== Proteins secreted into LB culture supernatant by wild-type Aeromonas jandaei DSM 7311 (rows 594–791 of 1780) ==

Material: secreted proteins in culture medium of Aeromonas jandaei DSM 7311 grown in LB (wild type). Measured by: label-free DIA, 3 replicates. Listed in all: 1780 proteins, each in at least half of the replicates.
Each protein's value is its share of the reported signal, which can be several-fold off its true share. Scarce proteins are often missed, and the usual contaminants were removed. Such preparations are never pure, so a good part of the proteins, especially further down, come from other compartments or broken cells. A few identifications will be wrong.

KpsF/GutQ_family_sugar-phosphate_isomerase (NZ_CP149571.1_prot_WP_042030126.1_464_[l): 98 ppm; YicC/YloC_family_endoribonuclease (NZ_CP149571.1_prot_WP_042031958.1_888_[l): 97 ppm; L-threonine_3-dehydrogenase (tdh): 97 ppm; phenylalanine--tRNA_ligase_subunit_beta (pheT): 97 ppm; NADH-quinone_oxidoreductase_subunit_NuoF (nuoF): 97 ppm; glucose-1-phosphate_adenylyltransferase (glgC): 96 ppm; acetyl-CoA_carboxylase_biotin_carboxylase_subunit (accC): 96 ppm; IMP_dehydrogenase (guaB): 96 ppm; DNA_topoisomerase_(ATP-hydrolyzing)_subunit_B (gyrB): 96 ppm; co-chaperone_HscB (hscB): 95 ppm; carboxyl_transferase_domain-containing_protein (NZ_CP149571.1_prot_WP_042032385.1_3010_[): 95 ppm.
alanine_racemase (alr): 95 ppm; hypothetical_protein (NZ_CP149571.1_prot_WP_042031001.1_2769_[): 94 ppm; FKBP-type_peptidyl-prolyl_cis-trans_isomerase (fkpA): 94 ppm; NAD-dependent_malic_enzyme (NZ_CP149571.1_prot_WE862_RS10235_1944_[l): 94 ppm; DNA_polymerase_I (polA): 94 ppm; hypoxanthine_phosphoribosyltransferase (hpt): 93 ppm; heavy_metal-binding_domain-containing_protein (NZ_CP149571.1_prot_WP_041209401.1_2457_[): 93 ppm; enoyl-CoA_hydratase-related_protein (NZ_CP149571.1_prot_WP_042032384.1_3011_[): 93 ppm; transcription-repair_coupling_factor (mfd): 93 ppm; DUF2750_domain-containing_protein (NZ_CP149571.1_prot_WP_033113422.1_2216_[): 93 ppm; fatty_acid_metabolism_transcriptional_regulator_FadR (fadR): 93 ppm.
porphobilinogen_synthase (hemB): 93 ppm; bifunctional_proline_dehydrogenase/L-glutamate_gamma-semialdehyde_dehydrogenase_PutA (putA): 91 ppm; peptide_ABC_transporter_substrate-binding_protein (NZ_CP149571.1_prot_WE862_RS00915_167_[lo): 91 ppm; N-acetylmuramidase_domain-containing_protein (NZ_CP149571.1_prot_WP_198493525.1_1556_[): 91 ppm; arsenate_reductase_(glutaredoxin) (arsC): 91 ppm; glutamine_synthetase_family_protein (NZ_CP149571.1_prot_WP_041209747.1_636_[l): 91 ppm; transcription_antitermination_factor_NusB (nusB): 90 ppm; RNA_chaperone_Hfq (hfq): 90 ppm; alpha/beta_fold_hydrolase (NZ_CP149571.1_prot_WP_042030852.1_4048_[): 90 ppm; iron-sulfur_cluster_carrier_protein_ApbC (apbC): 90 ppm; class_Ia_ribonucleoside-diphosphate_reductase_subunit_beta (nrdB): 89 ppm.
peptidoglycan-associated_lipoprotein_Pal (pal): 89 ppm; hypothetical_protein (NZ_CP149571.1_prot_WP_042030204.1_548_[l): 88 ppm; lipopolysaccharide_transport_periplasmic_protein_LptA (lptA): 88 ppm; retropepsin-like_aspartic_peptidase_RloA3 (rloA3): 88 ppm; SRPBCC_family_protein (NZ_CP149571.1_prot_WP_041208927.1_3724_[): 88 ppm; ribulose-phosphate_3-epimerase (rpe): 87 ppm; copper-binding_protein (NZ_CP149571.1_prot_WP_042031287.1_3418_[): 87 ppm; thiolase_family_protein (NZ_CP149571.1_prot_WP_042030868.1_2927_[): 87 ppm; tetratricopeptide_repeat_protein (NZ_CP149571.1_prot_WP_042030969.1_2804_[): 87 ppm; FMN-binding_protein_MioC (mioC): 87 ppm; division/outer_membrane_stress-associated_lipid-binding_lipoprotein (dolP): 86 ppm.
tRNA_uridine-5-carboxymethylaminomethyl(34)_synthesis_enzyme_MnmG (mnmG): 86 ppm; GatB/YqeY_domain-containing_protein (NZ_CP149571.1_prot_WP_005341238.1_1434_[): 85 ppm; ribonuclease_E_inhibitor_RraB (rraB): 85 ppm; UDP-N-acetylmuramoyl-tripeptide--D-alanyl-D-alanine_ligase (murF): 85 ppm; hypothetical_protein (NZ_CP149571.1_prot_WP_042032020.1_2511_[): 85 ppm; head_completion/stabilization_protein (NZ_CP149571.1_prot_WP_042031730.1_1561_[): 84 ppm; adenosylcobalamin-dependent_ribonucleoside-diphosphate_reductase (NZ_CP149571.1_prot_WP_042031834.1_1446_[): 84 ppm; 3-hydroxyisobutyrate_dehydrogenase (mmsB): 83 ppm; cell_division_protein_FtsZ (ftsZ): 83 ppm; dihydroorotase (NZ_CP149571.1_prot_WP_042033408.1_2305_[): 83 ppm; peptide_deformylase (def): 83 ppm.
dephospho-CoA_kinase (coaE): 83 ppm; glycine--tRNA_ligase_subunit_beta (glyS): 83 ppm; hypothetical_protein (NZ_CP149571.1_prot_WP_041209119.1_1399_[): 82 ppm; low-specificity_L-threonine_aldolase (ltaE): 82 ppm; nitrate_reductase_catalytic_subunit_NapA (napA): 82 ppm; 30S_ribosomal_protein_S12_methylthiotransferase_RimO (rimO): 82 ppm; phenylalanine_4-monooxygenase (phhA): 82 ppm; tol-pal_system_protein_YbgF (ybgF): 82 ppm; PepSY_domain-containing_protein (NZ_CP149571.1_prot_WP_041209565.1_1008_[): 82 ppm; DUF2750_domain-containing_protein (NZ_CP149571.1_prot_WP_033115181.1_3080_[): 82 ppm; D-sedoheptulose-7-phosphate_isomerase (NZ_CP149571.1_prot_WP_005336275.1_433_[l): 81 ppm.
glutamine-hydrolyzing_carbamoyl-phosphate_synthase_small_subunit (carA): 81 ppm; acetate_kinase (NZ_CP149571.1_prot_WP_033113766.1_31_[lo): 80 ppm; Tim44_domain-containing_protein (NZ_CP149571.1_prot_WP_339058672.1_3996_[): 80 ppm; META_domain-containing_protein (NZ_CP149571.1_prot_WP_042030550.1_2038_[): 80 ppm; YciI_family_protein (NZ_CP149571.1_prot_WP_033112808.1_4058_[): 80 ppm; acetyl-CoA_carboxylase_carboxyl_transferase_subunit_alpha (accA): 79 ppm; glycogen_synthase_GlgA (glgA): 79 ppm; aldo/keto_reductase (NZ_CP149571.1_prot_WP_042033517.1_3144_[): 79 ppm; beta-ketoacyl-ACP_synthase_II (fabF): 78 ppm; PD-(D/E)XK_nuclease-like_domain-containing_protein (NZ_CP149571.1_prot_WP_042031459.1_3575_[): 78 ppm; DEAD/DEAH_box_helicase (NZ_CP149571.1_prot_WP_041209390.1_2443_[): 78 ppm.
phosphoglycerate_dehydrogenase (serA): 78 ppm; hydroxymethylbilane_synthase (hemC): 78 ppm; glucokinase (glk): 77 ppm; TldD/PmbA_family_protein (NZ_CP149571.1_prot_WP_339058666.1_3912_[): 77 ppm; DUF3157_family_protein (NZ_CP149571.1_prot_WP_042032129.1_1723_[): 76 ppm; ParB-like_protein (NZ_CP149571.1_prot_WP_042032594.1_166_[l): 76 ppm; acetylornithine_deacetylase (argE): 76 ppm; phage_tail_protein (NZ_CP149571.1_prot_WP_198493527.1_1546_[): 76 ppm; cell_division_protein_ZipA (zipA): 76 ppm; flagellar_basal_body-associated_FliL_family_protein (NZ_CP149571.1_prot_WP_042030393.1_1072_[): 76 ppm; dihydroxyacetone_kinase_phosphoryl_donor_subunit_DhaM (dhaM): 75 ppm.
ribosome_biogenesis_factor_YjgA (yjgA): 75 ppm; D-2-hydroxyacid_dehydrogenase (NZ_CP149571.1_prot_WP_042029806.1_3885_[): 75 ppm; rhodanese-like_domain-containing_protein (NZ_CP149571.1_prot_WP_033114489.1_3197_[): 75 ppm; molybdopterin_molybdotransferase_MoeA (moeA): 74 ppm; alcohol_dehydrogenase (yqhD): 74 ppm; gamma-glutamyl-gamma-aminobutyrate_hydrolase_family_protein (NZ_CP149571.1_prot_WP_042030131.1_474_[l): 74 ppm; peptidoglycan_L,D-endopeptidase_MepK (mepK): 74 ppm; PhoH_family_protein (NZ_CP149571.1_prot_WP_041210371.1_1448_[): 73 ppm; type_I_DNA_topoisomerase (topA): 73 ppm; nucleoside_diphosphate_kinase_regulator (rnk): 73 ppm; histidine_ammonia-lyase (hutH): 73 ppm.
YebC/PmpR_family_DNA-binding_transcriptional_regulator (NZ_CP149571.1_prot_WP_042031227.1_3350_[): 72 ppm; YciN_family_protein (NZ_CP149571.1_prot_WP_033115738.1_1941_[): 72 ppm; recombination-associated_protein_RdgC (rdgC): 72 ppm; multifunctional_CCA_addition/repair_protein (NZ_CP149571.1_prot_WP_339058688.1_188_[l): 72 ppm; formyltetrahydrofolate_deformylase (purU): 71 ppm; exoribonuclease_II (NZ_CP149571.1_prot_WP_339058685.1_150_[l): 71 ppm; H-NS_family_histone-like_protein (NZ_CP149571.1_prot_WP_042032935.1_1892_[): 71 ppm; uridine_kinase (udk): 71 ppm; peptide-methionine_(R)-S-oxide_reductase_MsrB (msrB): 71 ppm; universal_stress_protein (NZ_CP149571.1_prot_WP_005339229.1_725_[l): 70 ppm; ketoacyl-ACP_synthase_III (NZ_CP149571.1_prot_WP_042032148.1_1699_[): 70 ppm.
retention_module-containing_protein (NZ_CP149571.1_prot_WP_339058648.1_3209_[): 70 ppm; hypothetical_protein (NZ_CP149571.1_prot_WP_033113006.1_245_[l): 70 ppm; chemotaxis_response_regulator_CheY (cheY): 69 ppm; SRPBCC_family_protein (NZ_CP149571.1_prot_WP_042029575.1_691_[l): 69 ppm; sugar_O-acetyltransferase (NZ_CP149571.1_prot_WP_042033282.1_305_[l): 69 ppm; mannose-6-phosphate_isomerase,_class_I (manA): 69 ppm; ABC_transporter_substrate-binding_protein (NZ_CP149571.1_prot_WP_042032425.1_2188_[): 69 ppm; hypothetical_protein (NZ_CP149571.1_prot_WP_042031243.1_3369_[): 69 ppm; outer_membrane_lipoprotein (NZ_CP149571.1_prot_WP_042032208.1_1203_[): 69 ppm; peptide_chain_release_factor_3 (prfC): 69 ppm; flavodoxin_FldA (fldA): 68 ppm.
small_ribosomal_subunit_biogenesis_GTPase_RsgA (rsgA): 68 ppm; cell_division_topological_specificity_factor_MinE (minE): 68 ppm; class_I_SAM-dependent_methyltransferase (NZ_CP149571.1_prot_WP_025201720.1_2843_[): 67 ppm; beta-ketoacyl-ACP_synthase_III (NZ_CP149571.1_prot_WP_042030948.1_2826_[): 67 ppm; formate-dependent_phosphoribosylglycinamide_formyltransferase (purT): 67 ppm; BolA_family_iron_metabolism_protein_IbaG (ibaG): 67 ppm; RseA_family_anti-sigma_factor (NZ_CP149571.1_prot_WP_033112789.1_4077_[): 67 ppm; NAD(P)-dependent_oxidoreductase (NZ_CP149571.1_prot_WP_042032043.1_2539_[): 67 ppm; alpha-glucosidase (ygjK): 66 ppm; tRNA_2-thiouridine(34)_synthase_MnmA (mnmA): 66 ppm; substrate-binding_periplasmic_protein (NZ_CP149571.1_prot_WP_042031221.1_3337_[): 66 ppm.
tRNA_guanosine(34)_transglycosylase_Tgt (tgt): 66 ppm; ATP-dependent_protease_ATP-binding_subunit_ClpX (clpX): 66 ppm; glutamate-5-semialdehyde_dehydrogenase (NZ_CP149571.1_prot_WP_042031709.1_1591_[): 66 ppm; hypothetical_protein (NZ_CP149571.1_prot_WP_042030359.1_1296_[): 65 ppm; luciferase-like_monooxygenase (NZ_CP149571.1_prot_WP_042031769.1_1526_[): 65 ppm; acyl-CoA_thioesterase (NZ_CP149571.1_prot_WP_042030175.1_519_[l): 65 ppm; adenosine_deaminase (add): 65 ppm; NADP-dependent_oxidoreductase (NZ_CP149571.1_prot_WP_052448103.1_1403_[): 65 ppm; hypothetical_protein (NZ_CP149571.1_prot_WP_042030174.1_518_[l): 65 ppm; 3-isopropylmalate_dehydrogenase (leuB): 64 ppm; RsmB/NOP_family_class_I_SAM-dependent_RNA_methyltransferase (NZ_CP149571.1_prot_WP_042031537.1_3673_[): 64 ppm.
oligoribonuclease (orn): 64 ppm; hypothetical_protein (NZ_CP149571.1_prot_WP_042030230.1_1754_[): 64 ppm; methionine_synthase (metH): 63 ppm; peptide-methionine_(S)-S-oxide_reductase_MsrA (msrA): 63 ppm; 50S_ribosomal_protein_L11_methyltransferase (prmA): 62 ppm; GspD_family_T2SS_secretin_variant_ExeD (exeD): 62 ppm; 3-hydroxyacyl-ACP_dehydratase_FabZ (fabZ): 62 ppm; DUF3299_domain-containing_protein (NZ_CP149571.1_prot_WP_041210241.1_101_[l): 62 ppm; sugar-phosphatase (yidA): 61 ppm; cytosine_deaminase (NZ_CP149571.1_prot_WP_042032726.1_807_[l): 61 ppm; protein-glutamate_methylesterase/protein-glutamine_glutaminase (NZ_CP149571.1_prot_WP_042031558.1_3697_[): 61 ppm.
type_IVa_secretion_system_protein_TapY2 (tapY2): 61 ppm; uroporphyrinogen_decarboxylase (hemE): 61 ppm; S66_family_peptidase (NZ_CP149571.1_prot_WP_042029924.1_2464_[): 61 ppm; penicillin-insensitive_murein_endopeptidase (mepA): 61 ppm; outer_membrane_protein_assembly_factor_BamA (bamA): 61 ppm; ISC_system_2Fe-2S_type_ferredoxin (fdx): 61 ppm; TonB-dependent_receptor_domain-containing_protein (NZ_CP149571.1_prot_WP_042031127.1_713_[l): 60 ppm; glycine_zipper_2TM_domain-containing_protein (NZ_CP149571.1_prot_WP_042030917.1_2867_[): 60 ppm; phosphoglucosamine_mutase (glmM): 60 ppm; MarR_family_winged_helix-turn-helix_transcriptional_regulator (NZ_CP149571.1_prot_WP_033112507.1_2676_[): 60 ppm; hypothetical_protein (NZ_CP149571.1_prot_WP_042031420.1_3537_[): 60 ppm.
bifunctional_methylenetetrahydrofolate_dehydrogenase/methenyltetrahydrofolate_cyclohydrolase_FolD (folD): 60 ppm; acetyl-CoA_C-acyltransferase_FadI (fadI): 59 ppm; carbonate_dehydratase (can): 59 ppm; enoyl-CoA_hydratase/isomerase_family_protein (NZ_CP149571.1_prot_WP_042032390.1_3006_[): 59 ppm; malic_enzyme-like_NAD(P)-binding_protein (NZ_CP149571.1_prot_WP_042029500.1_613_[l): 59 ppm; HAD_family_hydrolase (NZ_CP149571.1_prot_WP_041210029.1_3828_[): 59 ppm; NAD(P)H-dependent_glycerol-3-phosphate_dehydrogenase (gpsA): 59 ppm; cytochrome-c_oxidase,_cbb3-type_subunit_III (ccoP): 59 ppm; SIMPL_domain-containing_protein (NZ_CP149571.1_prot_WP_042033563.1_3207_[): 58 ppm; YgdI/YgdR_family_lipoprotein (NZ_CP149571.1_prot_WP_033112737.1_3948_[): 58 ppm; porin (NZ_CP149571.1_prot_WP_042030830.1_4019_[): 58 ppm.
16S_rRNA_(cytidine(1402)-2'-O)-methyltransferase (rsmI): 58 ppm; type_II_3-dehydroquinate_dehydratase (aroQ): 58 ppm; peptide_ABC_transporter_substrate-binding_protein (NZ_CP149571.1_prot_WP_042032362.1_3041_[): 58 ppm; transglycosylase_SLT_domain-containing_protein (NZ_CP149571.1_prot_WP_041209822.1_2199_[): 58 ppm; SDR_family_oxidoreductase (NZ_CP149571.1_prot_WP_042032275.1_1113_[): 58 ppm; carboxy-S-adenosyl-L-methionine_synthase_CmoA (cmoA): 57 ppm; O-acetylhomoserine_aminocarboxypropyltransferase/cysteine_synthase_family_protein (NZ_CP149571.1_prot_WP_042030177.1_522_[l): 57 ppm; RNase_adapter_RapZ (rapZ): 57 ppm; deoxyribose-phosphate_aldolase (deoC): 57 ppm; ribosomal_protein_uL16_3-hydroxylase (NZ_CP149571.1_prot_WP_042031527.1_3661_[): 57 ppm; YceB_family_lipoprotein (NZ_CP149571.1_prot_WP_033115032.1_3448_[): 57 ppm.
UDP-glucose_dehydrogenase_family_protein (NZ_CP149571.1_prot_WP_042031883.1_989_[l): 57 ppm; acetoacetate--CoA_ligase (NZ_CP149571.1_prot_WP_042032779.1_859_[l): 57 ppm; succinyl-diaminopimelate_desuccinylase (dapE): 57 ppm; hypothetical_protein (NZ_CP149571.1_prot_WP_042033483.1_2215_[): 56 ppm; NAD+_synthase (NZ_CP149571.1_prot_WP_042030723.1_1372_[): 56 ppm; phosphatase (NZ_CP149571.1_prot_WP_042031479.1_3598_[): 56 ppm; YceH_family_protein (NZ_CP149571.1_prot_WP_041208627.1_3401_[): 56 ppm; serine/threonine_protein_kinase (NZ_CP149571.1_prot_WP_042031954.1_896_[l): 56 ppm; MucB/RseB_C-terminal_domain-containing_protein (NZ_CP149571.1_prot_WP_033112790.1_4076_[): 55 ppm; threonine_ammonia-lyase,_biosynthetic (ilvA): 55 ppm; (d)CMP_kinase (cmk): 55 ppm.